== Equus caballus ADISSP – Isoform of F6Q0K8, Adipose-secreted signaling protein [A0A5F5PKP4] ==

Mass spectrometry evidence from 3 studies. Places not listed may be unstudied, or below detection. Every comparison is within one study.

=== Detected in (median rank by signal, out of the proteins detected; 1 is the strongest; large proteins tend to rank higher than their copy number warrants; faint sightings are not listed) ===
- left ventricle [#700 of 2700 (1 study)]
- right atrium [#1100 of 3000 (1 study)]
- left atrium [#1100 of 2800 (2 studies)]
- superficial digital flexor tendon [#2600 of 4600 (1 study)]